**Saccharomyces cerevisiae OMS1 – Methyltransferase OMS1, mitochondrial**

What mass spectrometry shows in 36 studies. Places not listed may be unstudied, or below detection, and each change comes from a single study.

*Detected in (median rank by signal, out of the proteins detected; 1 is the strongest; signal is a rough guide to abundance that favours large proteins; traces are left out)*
- cultured cells  no. 1800 of 3700 (22 studies, middle half 1100 to 2000)

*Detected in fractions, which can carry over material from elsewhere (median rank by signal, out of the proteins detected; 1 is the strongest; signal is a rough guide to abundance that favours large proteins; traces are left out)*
- cultured cells, mitochondria  no. 470 of 2700 (6 studies, 170 to 670)
- cultured cells, carbonate-washed membranes  no. 660 of 2900 (1 study)
- cultured cells, nucleus  no. 980 of 3300 (1 study)
- cultured cells, chromatin  no. 1200 of 4300 (2 studies, 1200 to 1300)

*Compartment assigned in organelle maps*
- mitochondrion  yeast cells

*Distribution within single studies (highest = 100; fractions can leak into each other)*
- fractions of cultured cells: carbonate-washed membranes 100, ER membranes, Rtn1 immunoisolation 95, crude membranes 46, whole 31
- fractions of cultured cells: 3,000 g pellet 100, 1,000 g pellet 74, 6,000 g pellet 26

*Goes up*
- Saccharomyces cerevisiae cells grown on synthetic minimal glucose medium for 24 h | PMR1 deletion vs wild type | 1.6× (n=3)
- whole cells of Saccharomyces cerevisiae strain BY4741 | oleate vs glucose as carbon source | 2.6× (n=4)

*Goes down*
- Saccharomyces cerevisiae chemostat cultures at dilution rate 0.2 per hour | nitrogen limitation (C/N 50) vs carbon limitation | 1.4× (n=2)
- Saccharomyces cerevisiae cells | 42 °C for 60 min vs 25 °C, Hsf1-depleted Msn2/4-deleted cells | 3.1× (n=3)
- Saccharomyces cerevisiae cells | 37 °C for 60 min vs 25 °C, Hsf1-depleted Msn2/4-deleted cells | 2× (n=3)
- Saccharomyces cerevisiae cells | 2 h recovery vs YPE growth, wild type | 1.5× (n=3)

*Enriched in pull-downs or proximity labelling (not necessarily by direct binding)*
- anti-HA pull-downs from Saccharomyces cerevisiae cell lysates | HA-PUB1 WT pull-down vs background control pull-down | 5.4× (n=5)
- GFP-Trap pull-downs from baker's yeast cells | Pwp2-GFP pull-down vs GFP alone, both with empty vector | 2× (n=4)
- Protein A affinity purifications from Saccharomyces cerevisiae mitochondria | Mic60-PA pull-down vs untagged wild-type control | 11× (n=4)
- Psd1-His containing complexes from mitochondria of Saccharomyces cerevisiae | Psd1-His vs untagged wild type | 5.4× (n=4)
- streptavidin pull-downs of biotinylated proteins from isolated mitochondria of Saccharomyces cerevisiae | intermembrane space APEX vs no APEX, wild type | 17× (n=4)